Kynu, Kynureninase in Mus musculus [Q9CXF0]

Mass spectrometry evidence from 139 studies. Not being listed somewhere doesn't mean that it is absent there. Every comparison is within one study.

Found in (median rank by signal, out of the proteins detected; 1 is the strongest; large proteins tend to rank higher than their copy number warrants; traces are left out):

- kidney tubules; rank 460 of 6600 (1 study)
- liver; rank 570 of 4500 (97 studies, middle half 430 to 800)
- primary hepatocytes; rank 770 of 4900 (2 studies, 550 to 990)
- activated B cells; rank 980 of 7800 (2 studies, 960 to 1000)
- spinal cord macrophages; rank 1100 of 8400 (1 study)
- marginal zone B cells; rank 1000 of 4900 (1 study)
- splenic marginal zone B cells; rank 1000 of 4900 (1 study)
- hepatocytes; rank 1100 of 3900 (5 studies, 410 to 2900)
- alveolar macrophages; rank 1200 of 4000 (1 study)
- B cells; rank 1500 of 6000 (3 studies, 1400 to 2100)
- muscle; rank 1200 of 3500 (1 study)
- spleen B cells; rank 1800 of 5900 (2 studies, 1800 to 1900)
- kidney; rank 1800 of 5200 (14 studies, middle half 1400 to 3000)
- bone marrow-derived dendritic cells; rank 1700 of 3200 (1 study)
- peritoneal exudate cells; rank 2200 of 4700 (1 study)
- MutuDC cells; rank 2500 of 6400 (1 study)
- spleen; rank 2800 of 7000 (10 studies, middle half 2200 to 3600)
- microglia; rank 3500 of 7400 (1 study)
- splenic red pulp macrophages; rank 3300 of 6400 (1 study)
- lung tumor; rank 3300 of 5500 (1 study)
- peritoneal mast cells; rank 3100 of 4700 (1 study)
- colon; rank 4200 of 8200 (2 studies, 2400 to 5900)
- pancreatic epithelial cells; rank 3400 of 5400 (1 study)
- subcutaneous adipose tissue; rank 4600 of 8700 (1 study)
- CD4+ T cells; rank 4500 of 7100 (1 study)
- thymus; rank 4800 of 7900 (2 studies, 4600 to 4900)
- visceral adipose tissue; rank 5000 of 8700 (1 study)
- hippocampus; rank 4500 of 6800 (1 study)

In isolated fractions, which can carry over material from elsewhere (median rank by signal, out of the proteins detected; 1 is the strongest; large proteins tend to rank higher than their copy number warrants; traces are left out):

- liver, cytoplasm; rank 330 of 6600 (1 study)
- liver, post-nuclear supernatant; rank 470 of 3800 (1 study)
- liver, extracellular vesicles; rank 300 of 1400 (1 study)
- liver, membranes; rank 580 of 3500 (1 study)
- primary hepatocytes, culture medium; rank 850 of 2900 (1 study)

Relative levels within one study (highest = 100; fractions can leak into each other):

- liver 100, brain 14, kidney 7
- liver 100, brain 8, kidney 6
- liver 100, kidney 14, spleen 14, lung 10

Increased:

- Myc knockout vs control, in splenic follicular B cells from mice, sorted and activated in culture with anti-IgM and IL-4 for 24 h: 1.8× (n=3)
- MYCi361 vs untreated, both activated, in primary B cells from mouse lymph nodes: 1.9× (n=3)
- GATA-2 -77 enhancer mutant vs wild type, in FACS-sorted blood progenitor cells from mice: 4.1× (n=3)
- 4 weeks vs 1 week of age, in kidney of C57BL/6J mice: 3.1× (n=10)
- methionine-deprived diet vs control diet, both after ischemia-reperfusion injury, in kidney of male mice: 3.3× (n=3)
- NPLC0393 vs no NPLC0393, both with CCl4, in liver of male C57BL/6 mice: 1.3× (n=3)
- 4 weeks vs 1 week of age, in liver of C57BL/6J mice: 2.3× (n=10)
- APP NL-G-F knock-in vs wild type, 12 months old, in CD11b-positive microglia isolated from cerebrum of mice: quantified only in APP-KI 12 mo (n=3)

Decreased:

- LPS + IL-4 stimulation vs naive, in primary B cells from mouse lymph nodes, activated in culture: 1.6× (n=3)
- activated vs naive, in primary B cells from mouse lymph nodes: 3.6× (n=3)
- LPS and IL-4 (24 h) vs naive, in CD19+ B cells sorted from lymph nodes of adult C57BL/6 mice: 1.5× (n=3)
- TLR9 ligand added vs none, in wild-type B cells stimulated with anti-IgM and anti-CD40, in splenic CD23+ B cells from mice, purified and stimulated in vitro: 2.1× (n=4)
- TLR9 ligand added vs none, in Rock1 knockout B cells stimulated with anti-IgM and anti-CD40, in splenic CD23+ B cells from mice, purified and stimulated in vitro: 1.9× (n=4)
- anti-IgM (40 h) vs naive, in B cells purified from lymph nodes of adult C57BL/6 mice: 3.9× (n=3)
- anti-IgM + anti-CD40 (40 h) vs naive, in B cells purified from lymph nodes of adult C57BL/6 mice: 2.2× (n=3)
- anti-IgM + anti-CD40 + IL-4 (40 h) vs naive, in B cells purified from lymph nodes of adult C57BL/6 mice: 2.6× (n=3)
- anti-IgM + IL-4 (40 h) vs naive, in B cells purified from lymph nodes of adult C57BL/6 mice: 6.2× (n=3)
- bispecific anti-sclerostin/DKK1 antibody vs vehicle, in chronic kidney disease mice, in tibial bone marrow of adult male C57BL/6JCrl mice: 1.8× (n=5)
- liver-specific Uox knockout vs control, in kidney of mice with hepatocyte-specific Uox deletion and control mice: 2.6× (n=6)
- hepatocyte-specific HyD-LIR-Venus expression (Alb-Cre) vs HyD-LIR flox/flox control without Cre, in livers of 5-week-old HyD-LIR flox/flox mice: 1.8×
- Apc/Smad4 intestinal cancer cachexia vs wild-type littermates, females, in liver of C57BL/6N-background mice: 1.4× (n=2)
- Apc/Smad4 intestinal cancer cachexia vs wild-type littermates, males, in liver of C57BL/6N-background mice: 1.5× (n=2)
- CCl4 vs olive oil control, in liver of male C57BL/6 mice: 1.4× (n=3)
- liver-specific Lonp1 knockout vs wild type, in liver of mice: 2.3× (n=3)

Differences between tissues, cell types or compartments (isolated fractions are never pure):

- cTECs vs mTECs, in Mus musculus: 6.9× lower (n=3)
- kidney vs brain, in Mus musculus: 2.1× lower (n=2)
- kidney vs liver, ZT4, in Mus musculus nuclear extract: 5.1× lower (n=3)
- lobule layer 8 vs lobule layer 1, in hepatocytes sorted by CD73 and E-cadherin from mouse liver: 2.3× higher (n=5)
- liver vs brain, in Mus musculus: 7.3× higher (n=2)
- liver vs brain, in Mus musculus: 12× higher (n=2)
- lung vs liver, ZT7, in Mus musculus nuclear extract: 7.4× lower (n=3)
- sorted mast cells vs total peritoneal exudate cells, in Mus musculus: 2.5× lower (n=6)
- pDC vs cDC1, in Mus musculus: 2.2× higher (n=4)
- pDC vs cDC2, in Mus musculus: 1.7× higher (n=4)
- thymus vs spleen, in Mus musculus: quantified only in spleen (n=3)